**Adsl, Adenylosuccinate lyase in Rattus norvegicus**

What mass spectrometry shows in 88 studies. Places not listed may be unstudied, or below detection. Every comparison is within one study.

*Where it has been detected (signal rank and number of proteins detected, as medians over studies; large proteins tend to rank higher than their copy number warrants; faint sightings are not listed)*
plantaris muscle  rank 210 of 1100 (1 study)
left ventricle  rank 480 of 5400 (1 study)
right ventricle  rank 540 of 5300 (1 study)
spinal cord  rank 670 of 6700 (2 studies, 400 to 940)
left atrium  rank 630 of 5600 (1 study)
right atrium  rank 640 of 5700 (1 study)
skeletal muscle  rank 560 of 3400 (1 study)
primitive heart tube  rank 830 of 7100 (1 study)
heart primordium  rank 840 of 7200 (1 study)
heart left ventricle  rank 650 of 3300 (4 studies, 590 to 720)
cardiac fibroblasts  rank 620 of 2800 (1 study)
blood  rank 440 of 1400 (1 study)
cerebrospinal fluid  rank 400 of 990 (1 study)
INS-1E cells  rank 1000 of 6300 (2 studies, 830 to 1300)
neurointermediate lobe of pituitary  rank 1100 of 7400 (2 studies, 1100 to 1200)
nucleus accumbens  rank 1000 of 5900 (2 studies, 920 to 1100)
heart  rank 790 of 3200 (10 studies, middle half 610 to 860)
INS-1 cells  rank 1000 of 5000 (1 study)
cardiomyocytes  rank 900 of 4000 (3 studies, 410 to 1600)
thymus  rank 900 of 3800 (1 study)
cerebellum molecular layer  rank 1100 of 5100 (1 study)
cortical neurons  rank 850 of 3300 (2 studies, 780 to 910)
primary hepatocytes  rank 690 of 2200 (1 study)
medial amygdala  rank 1000 of 4500 (1 study)
tibialis anterior muscle  rank 390 of 640 (1 study)
brain  rank 910 of 3300 (5 studies, 410 to 2100)
cerebellar white matter  rank 1100 of 4900 (1 study)
cultured neuronal cells  rank 1300 of 6300 (1 study)
hippocampus  rank 1100 of 4400 (9 studies, middle half 1000 to 1300)
frontal cortex  rank 1200 of 5800 (2 studies)
ovary  rank 800 of 2400 (1 study)
RCS cells  rank 1000 of 3400 (1 study)
bronchoalveolar lavage fluid  rank 600 of 1100 (1 study)
liver  rank 1200 of 3600 (8 studies, middle half 1000 to 1400)
neocortex  rank 1100 of 3300 (1 study)
NR8383 cells  rank 1600 of 6000 (1 study)
astrocytes  rank 1300 of 3700 (1 study)
lung  rank 2000 of 7600 (2 studies, 1900 to 2100)
spermatids  rank 1600 of 4200 (1 study)
prostate  rank 1500 of 3900 (1 study)
kidney  rank 2100 of 7300 (3 studies, 2000 to 2800)
spermatocytes  rank 1700 of 4300 (1 study)
medial prefrontal cortex  rank 1800 of 4500 (1 study)
oligodendrocyte precursor cells  rank 1500 of 3400 (1 study)
Sertoli cells  rank 1800 of 4400 (1 study)
cochlea  rank 1200 of 2000 (1 study)
PC12 cells  rank 1700 of 3700 (2 studies, 1500 to 1800)
testis  rank 2100 of 5600 (1 study)
cerebral cortex  rank 1800 of 3900 (1 study)
visual cortex  rank 1300 of 1900 (1 study)
R28 cells  rank 2100 of 4200 (1 study)
kidney tubules  rank 2800 of 5900 (1 study)
bone marrow mesenchymal stromal cells  rank 3400 of 7300 (1 study)
glomerulus  rank 3200 of 6200 (1 study)
atrial cardiomyocytes  rank 2900 of 4400 (1 study)
trigeminal ganglion  rank 3200 of 4800 (1 study)

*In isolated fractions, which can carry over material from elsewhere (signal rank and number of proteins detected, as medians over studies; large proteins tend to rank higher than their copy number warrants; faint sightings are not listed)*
INS-1E cells, cytoplasm  rank 490 of 6800 (1 study)
hippocampus, synaptoneurosomes  rank 780 of 3800 (1 study)
brain, synaptic vesicles  rank 760 of 3200 (1 study)
L6 myoblasts, membranes  rank 1400 of 6200 (1 study)
frontal cortex, synaptosomes  rank 1600 of 6700 (1 study)

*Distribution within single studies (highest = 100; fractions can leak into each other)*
skeletal muscle 100, kidney 18, testis 17, lung 16
fractions of INS-1E cells: cytoplasm 100, whole 24, membranes 1, nucleus 1

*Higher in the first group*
3 days of differentiation vs undifferentiated myoblasts, in membrane-enriched fraction of rat L6 myoblast cell line differentiated into myotubes: 1.3× (n=3)
7-day myotubes vs undifferentiated myoblasts, in membrane-enriched fraction of rat L6 myoblast cell line differentiated into myotubes: 1.8× (n=3)

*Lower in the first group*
angiotumoroid (tumor cells plus microvascular fragments) vs tumor cell spheroid, in angiotumoroids of primary rat breast tumor cells co-cultured with adipose-derived microvascular fragments in low-attachment culture vs spheroids of primary rat breast tumor cells grown in low-attachment culture: 1.5× (n=4)
Tbx18 transduction vs GFP transduction, in neonatal rat ventricular myocytes in culture: 1.3× (n=5)

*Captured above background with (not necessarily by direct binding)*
AKAP2 immunoprecipitation vs control IgG, in anti-AKAP2 immunoprecipitations from primary rat cardiac fibroblasts: quantified only in AKAP2 IP (n=3)
biotinylated (+H2O2) vs non-activated (-H2O2) Cavβ2b-APEX2 pull-down, in streptavidin pull-downs from adult rat cardiomyocytes expressing Cavβ2b-V5-APEX2, treated with biotin-phenol: quantified only in with H2O2 (n=3)

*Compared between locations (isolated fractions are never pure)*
cardiac fibroblasts vs cardiomyocytes, in Rattus norvegicus: 1.9× lower (n=3)
cytoplasm vs total lysate, in Rattus norvegicus INS-1E cells: 3.1× higher (n=3)
membrane fraction vs total lysate, in Rattus norvegicus INS-1E cells: 26× lower (n=3)
nucleus vs total lysate, in Rattus norvegicus INS-1E cells: 27× lower (n=3)
left atrium vs left ventricle, in heart tissue of rats: 1.8× lower (n=3)
leg muscle vs kidney, in Rattus norvegicus: 5.9× higher (n=4)